Mediator of RNA polymerase II transcription subunit 14 (MED14), Homo sapiens (entries 1 to 209 of 419)

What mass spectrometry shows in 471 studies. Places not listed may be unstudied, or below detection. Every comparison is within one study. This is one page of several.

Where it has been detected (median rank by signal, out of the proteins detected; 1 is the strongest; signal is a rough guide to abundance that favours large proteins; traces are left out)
- D283 Med cells [no. 590 of 9600 (1 study)]
- AML cells [no. 1100 of 6200 (2 studies, 780 to 1400)]
- fibroblasts (Homo sapiens with Human betaherpesvirus 5) [no. 1200 of 6900 (1 study)]
- KYSE-270 cells [no. 1500 of 8300 (1 study)]
- TEX cells [no. 1400 of 6800 (1 study)]
- LM2 cells [no. 1500 of 7400 (1 study)]
- TIG-3 cells [no. 1600 of 6700 (1 study)]
- urothelial cells (Homo sapiens with BK polyomavirus) [no. 1800 of 7500 (1 study)]
- SU.86.86 cells [no. 1900 of 7900 (1 study)]
- Hs 578T cells [no. 1600 of 5500 (1 study)]
- renal proximal tubular epithelial cells (Homo sapiens with BK polyomavirus) [no. 1900 of 7500 (1 study)]
- renal proximal tubular epithelial cells [no. 2000 of 7500 (1 study)]
- Flp-In T-REx 293 cells [no. 2100 of 8300 (1 study)]
- urothelial cells [no. 2000 of 7500 (1 study)]
- skin tumor [no. 1900 of 6500 (1 study)]
- A673 cells [no. 1800 of 5900 (2 studies, 130 to 3500)]
- N/TERT-1 keratinocytes [no. 2000 of 6900 (1 study)]
- A549 cells (Homo sapiens with Influenza A virus) [no. 2200 of 8600 (3 studies, 1800 to 5100)]
- OCI-Ly1 cells [no. 2200 of 7900 (1 study)]
- NALM-6 cells [no. 2300 of 8100 (1 study)]
- JJN-3 cells [no. 2300 of 8400 (1 study)]
- COR-L24 cells [no. 2400 of 8500 (1 study)]
- prostate cancer organoids [no. 2200 of 7100 (1 study)]
- HFFF2 cells (Homo sapiens with Human betaherpesvirus 5) [no. 2200 of 6800 (1 study)]
- MO3.13 cells [no. 1200 of 2000 (1 study)]
- NCI-H929 cells [no. 2500 of 8500 (1 study)]
- iPSC-derived macrophages [no. 2600 of 9100 (1 study)]
- MEL202 R625G-DEG cells [no. 2500 of 7900 (1 study)]
- KM12 cells [no. 2300 of 6700 (1 study)]
- A549 cells (Homo sapiens with Simian adenovirus Y25 with Severe acute respiratory syndrome coronavirus 2) [no. 2300 of 6400 (1 study)]
- LS180 cells [no. 3000 of 11000 (1 study)]
- NCI-H292 cells [no. 2200 of 6000 (1 study)]
- cultured cancer cells [no. 2700 of 8300 (1 study)]
- iPSC-derived neural cells [no. 2700 of 8300 (1 study)]
- lymphoma cell lines [no. 2800 of 9100 (1 study)]
- Ewing sarcoma cells [no. 2500 of 7300 (1 study)]
- iPSC-derived neuronal cells [no. 2600 of 7600 (1 study)]
- A549-ACE2 cells [no. 2400 of 6300 (1 study)]
- HCCLM3 cells [no. 2300 of 5800 (1 study)]
- SaOS-2 cells [no. 2500 of 7000 (1 study)]
- MDA-MB-231-LM2 cells [no. 2300 of 5600 (1 study)]
- HFFF-TERT fibroblasts (Homo sapiens with Human betaherpesvirus 5) [no. 2700 of 7800 (1 study)]
- Ewing sarcoma xenograft tumors (Homo sapiens with Mus musculus) [no. 2300 of 5600 (1 study)]
- lentoid bodies [no. 2800 of 8700 (1 study)]
- SNU-C5 cells (Homo sapiens with Escherichia coli) [no. 2900 of 9100 (1 study)]
- Panc 10.05 cells [no. 2300 of 5500 (1 study)]
- JHOC-5 cells [no. 2500 of 6900 (2 studies, 1700 to 3400)]
- Calu-3 cells [no. 2600 of 7400 (2 studies, 2600 to 2700)]
- A549-ACE2 cells (Homo sapiens with Severe acute respiratory syndrome coronavirus 2) [no. 2400 of 6300 (1 study)]
- TT cells [no. 2800 of 8100 (1 study)]
- LP-1 cells [no. 2800 of 8100 (1 study)]
- head and neck squamous cell carcinoma tumor [no. 3000 of 9200 (1 study)]
- NCI-H1568 cells [no. 2600 of 7200 (1 study)]
- MCF-7 cells [no. 2700 of 7300 (14 studies, middle half 2200 to 3500)]
- Caco-2 cells [no. 2600 of 7100 (2 studies, 2600 to 2700)]
- SNU-C5 cells [no. 2800 of 8000 (1 study)]
- Caco-2 cells (Homo sapiens with Severe acute respiratory syndrome coronavirus 2) [no. 2700 of 7400 (1 study)]
- HT-1080 cells [no. 3000 of 8200 (3 studies, 2000 to 3300)]
- low-grade serous ovarian cancer cells [no. 1900 of 3400 (1 study)]
- glioma stem cells [no. 2800 of 7000 (3 studies, 2000 to 4800)]
- NCI-H660 cells [no. 3300 of 9500 (1 study)]
- K562 cells [no. 2800 of 6900 (17 studies, middle half 2400 to 3400)]
- SW1463 cells [no. 3100 of 8600 (1 study)]
- Calu-3 cells (Homo sapiens with Severe acute respiratory syndrome coronavirus 2) [no. 2900 of 7400 (3 studies, 2600 to 4100)]
- fibroblasts [no. 2900 of 7300 (3 studies, 2100 to 3300)]
- OPM-2 cells [no. 3100 of 8100 (1 study)]
- SCaBER cells [no. 2500 of 5400 (1 study)]
- U-937 cells [no. 2800 of 6400 (3 studies, 2100 to 3600)]
- IMR-32 cells [no. 1900 of 3200 (1 study)]
- iPSC-derived cardiac cells [no. 2900 of 6800 (1 study)]
- VCaP cells [no. 2900 of 7100 (1 study)]
- U1 cells (Homo sapiens with Human immunodeficiency virus 1) [no. 2800 of 6400 (1 study)]
- LS1034 cells [no. 3100 of 7900 (1 study)]
- SUM159PT cells [no. 2800 of 6400 (3 studies, 2200 to 4300)]
- SW480 cells [no. 3000 of 7400 (6 studies, 2700 to 4500)]
- prostate cancer cells [no. 3200 of 8400 (2 studies, 3000 to 3400)]
- A549 cells (Homo sapiens with Human adenovirus C serotype 5) [no. 2700 of 5600 (1 study)]
- Ramos cells [no. 2900 of 6700 (2 studies, 2200 to 3700)]
- OE33 cells [no. 2600 of 5500 (1 study)]
- HAP1 cells [no. 3000 of 7100 (10 studies, middle half 2300 to 3600)]
- HLE-B3 cells [no. 2400 of 4600 (1 study)]
- MOLT-4 cells [no. 2800 of 6100 (1 study)]
- 293T cells [no. 3100 of 7600 (1 study)]
- monocytes (Homo sapiens with Zika virus) [no. 1900 of 2800 (1 study)]
- RKO cells [no. 3000 of 7000 (3 studies, 1400 to 3500)]
- Huh7 cells (Homo sapiens with Severe acute respiratory syndrome coronavirus 2) [no. 3200 of 7600 (1 study)]
- iPSC-derived neurons [no. 3300 of 8100 (3 studies, 2600 to 5300)]
- KBM-7 cells [no. 3200 of 7500 (1 study)]
- 293T cells (Homo sapiens with Severe acute respiratory syndrome coronavirus 2) [no. 3200 of 7600 (1 study)]
- SK-OV-3 cells [no. 2500 of 4900 (2 studies, 2500 to 2600)]
- 1321N1 cells [no. 3800 of 11000 (1 study)]
- MDA-MB-231 cells [no. 2900 of 6400 (13 studies, middle half 2200 to 3900)]
- medulloblastoma tumor [no. 3400 of 8300 (1 study)]
- GSC456 glioblastoma stem cells [no. 3100 of 7000 (1 study)]
- DAOY cells [no. 2900 of 5900 (2 studies, 2400 to 3300)]
- PSN1 cells [no. 3500 of 8900 (1 study)]
- HaCaT cells [no. 3400 of 8400 (3 studies, 3300 to 4200)]
- Huh7 cells (Homo sapiens with MERS coronavirus) [no. 3100 of 6900 (1 study)]
- neural progenitor cells [no. 3300 of 7500 (2 studies, 2300 to 4200)]
- HEK293T cells [no. 3200 of 7000 (22 studies, middle half 2500 to 3800)]
- MUTZ-3 cells [no. 2400 of 4200 (1 study)]
- cardiac organoids [no. 3100 of 6600 (1 study)]
- EA.hy926 cells [no. 3400 of 7900 (2 studies, 3100 to 3700)]
- HCT116 cells [no. 3100 of 6500 (18 studies, middle half 2700 to 3400)]
- U2OS cells [no. 3300 of 7500 (8 studies, middle half 2400 to 4400)]
- ARPE-19 cells [no. 3500 of 8300 (1 study)]
- A375 cells [no. 3100 of 6500 (8 studies, middle half 2900 to 3500)]
- HEK293T cells (Homo sapiens with Severe acute respiratory syndrome coronavirus 2) [no. 2800 of 5200 (1 study)]
- HCT-15 cells [no. 2900 of 5400 (1 study)]
- T47D cells [no. 3000 of 5700 (4 studies, 2100 to 3400)]
- GP2d cells [no. 3100 of 6200 (1 study)]
- 22Rv1 cells [no. 3100 of 6300 (4 studies, 2300 to 3800)]
- Huh7 cells (Homo sapiens with SARS coronavirus) [no. 3100 of 6500 (1 study)]
- cancer cell lines [no. 3300 of 6900 (2 studies, 2000 to 4600)]
- tumor pericytes [no. 2900 of 5600 (1 study)]
- patient-derived glioblastoma cells [no. 2500 of 4100 (1 study)]
- T-ALL cells [no. 3400 of 7500 (1 study)]
- HFFF2 cells [no. 3300 of 6700 (1 study)]
- A2780 cells [no. 3500 of 7600 (2 studies, 3300 to 3600)]
- SH-SY5Y cells [no. 3700 of 8400 (9 studies, middle half 3300 to 4400)]
- MAST109 cells [no. 3700 of 8700 (1 study)]
- cervical squamous cell carcinoma cells [no. 3200 of 6300 (1 study)]
- fibroblasts (Homo sapiens with Murine respirovirus) [no. 3400 of 7300 (1 study)]
- HT-29 cells [no. 3700 of 8300 (4 studies, 2500 to 4800)]
- MRC-5 cells [no. 2400 of 3500 (1 study)]
- RC-K8 cells [no. 3600 of 7800 (1 study)]
- SK-BR-3 cells [no. 3000 of 5600 (1 study)]
- HEK293 cells [no. 3400 of 7100 (26 studies, middle half 2800 to 4300)]
- CD8+ CAR-T cells [no. 3200 of 6400 (1 study)]
- MEG-01 cells [no. 3400 of 7300 (2 studies, 2700 to 4200)]
- Mast97 cells [no. 3800 of 8700 (1 study)]
- H460 cells [no. 3300 of 6500 (1 study)]
- WaGa cells (Homo sapiens with Merkel cell polyomavirus) [no. 2600 of 4200 (1 study)]
- medulloblastoma [no. 3500 of 7700 (2 studies, 3300 to 3800)]
- osteosarcoma cells [no. 3400 of 7100 (1 study)]
- BT-20 cells [no. 3700 of 8100 (1 study)]
- embryonic stem cells [no. 3500 of 7200 (5 studies, 2300 to 5000)]
- OECM-1 cells [no. 3300 of 6700 (1 study)]
- induced pluripotent stem cells [no. 3600 of 7800 (13 studies, middle half 3000 to 3800)]
- A431 cells [no. 3600 of 8000 (2 studies, 3000 to 4300)]
- GAMG cells [no. 3400 of 7000 (2 studies, 3300 to 3500)]
- neural stem cells [no. 3800 of 8400 (2 studies, 3000 to 4600)]
- MDA-MB-468 cells [no. 3400 of 6700 (3 studies, 2700 to 3400)]
- HMC3 cells [no. 3700 of 8100 (2 studies, 3500 to 3900)]
- KM12SM cells [no. 3400 of 6700 (1 study)]
- melanoma cells [no. 3600 of 7400 (1 study)]
- 1BR3-hTERT cells [no. 3600 of 7400 (1 study)]
- KM12L4a cells [no. 3100 of 5600 (1 study)]
- exocrine pancreas [no. 3400 of 6700 (1 study)]
- HL-60 cells [no. 3200 of 5700 (3 studies, 2100 to 3800)]
- A549 cells [no. 3600 of 7200 (16 studies, middle half 2300 to 4000)]
- iPSC-derived cardiomyocytes [no. 3900 of 8600 (2 studies, 3700 to 4100)]
- PC-3 cells [no. 3700 of 7500 (5 studies, 2700 to 5000)]
- NB1 cells [no. 3900 of 8300 (2 studies, 3300 to 4400)]
- KCNR cells [no. 3900 of 8700 (1 study)]
- MIA PaCa-2 cells [no. 3400 of 6500 (6 studies, 2600 to 3900)]
- RD cells [no. 3700 of 7700 (2 studies, 3000 to 4400)]
- SK-N-BE(2) cells (Homo sapiens with Human alphaherpesvirus 3) [no. 3200 of 5600 (1 study)]
- MCF7 and T47D cells [no. 3700 of 7400 (1 study)]
- liver sinusoidal endothelial cells [no. 3500 of 6800 (1 study)]
- pancreatic islets [no. 3600 of 6900 (1 study)]
- SKOV3-IP1 cells [no. 3400 of 6300 (1 study)]
- NIH:OVCAR-3 cells [no. 3000 of 4900 (1 study)]
- iPS cells [no. 3600 of 7100 (2 studies, 2900 to 4300)]
- pancreatic cancer cells [no. 3600 of 7000 (2 studies, 3100 to 4100)]
- peripheral blood AML blasts [no. 3200 of 5500 (1 study)]
- Huh7 cells [no. 3700 of 7400 (7 studies, 910 to 4300)]
- organotypic epidermis [no. 3500 of 6700 (1 study)]
- cancer-associated fibroblasts [no. 3500 of 6700 (2 studies, 2500 to 4600)]
- gastric cancer cell lines [no. 3700 of 7500 (1 study)]
- Jurkat cells [no. 3700 of 7500 (9 studies, middle half 3100 to 4000)]
- mesangial cells [no. 3600 of 6800 (1 study)]
- KURAMOCHI cells [no. 3100 of 5100 (1 study)]
- SK-MEL-28 cells [no. 4500 of 11000 (1 study)]
- ovarian clear cell carcinoma cells [no. 3400 of 6100 (1 study)]
- iPSC-derived microglia [no. 3600 of 6700 (2 studies, 3100 to 4000)]
- MFM223 and MDA-MB-231 cells [no. 3600 of 6900 (1 study)]
- THP-1 cells [no. 3400 of 6000 (4 studies, 2500 to 4500)]
- BT-549 cells [no. 3700 of 7200 (2 studies)]
- BE(2)-C cells [no. 3800 of 7400 (1 study)]
- giant cell tumor of bone cells [no. 3700 of 7000 (1 study)]
- BT-474 cells [no. 3400 of 6100 (3 studies, 2600 to 3800)]
- lung [no. 4300 of 9800 (2 studies, 3600 to 5000)]
- RH36 cells [no. 2900 of 4300 (1 study)]
- RS4;11 cells [no. 3400 of 5800 (1 study)]
- OVCAR-3 cells [no. 4100 of 8700 (2 studies, 3300 to 4900)]
- fibroblasts (Homo sapiens with human cytomegalovirus) [no. 3600 of 6600 (1 study)]
- cultured breast cell line [no. 3700 of 6900 (1 study)]
- iPSC-derived endothelial cells [no. 3600 of 6700 (1 study)]
- KM12C cells [no. 3600 of 6800 (1 study)]
- HSMM-C3 cells [no. 2800 of 4100 (1 study)]
- kidney tubular epithelial cells [no. 4300 of 9200 (1 study)]
- IGROV1 cells [no. 3200 of 5200 (1 study)]
- trophectoderm-like cells [no. 4100 of 8600 (1 study)]
- HEK293A cells [no. 2900 of 4400 (1 study)]
- CD4+ T cells [no. 3900 of 7700 (2 studies, 3600 to 4200)]
- peripheral blood mononuclear cells [no. 3400 of 5900 (1 study)]
- substantia nigra [no. 3200 of 5200 (1 study)]
- MM.1S cells [no. 3700 of 6900 (4 studies, 3100 to 3800)]
- hESC-derived organoids [no. 3800 of 7200 (1 study)]
- bone marrow mesenchymal stem cells [no. 3800 of 7100 (1 study)]
- colon cancer cells [no. 3500 of 6100 (1 study)]
- AC16 cells [no. 3600 of 6500 (2 studies, 3400 to 3900)]
- MOLM-13 cells [no. 3900 of 7600 (2 studies, 3800 to 4100)]
- HUVEC-CS cells [no. 3500 of 5900 (1 study)]
- CD34+ hematopoietic stem/progenitor cells [no. 3800 of 7000 (1 study)]
- U-87 MG cells [no. 4100 of 7900 (2 studies, 4000 to 4100)]
- PNT1A cells [no. 3300 of 5300 (1 study)]
- HaCaT cells (Homo sapiens with Human alphaherpesvirus 1) [no. 3500 of 5800 (1 study)]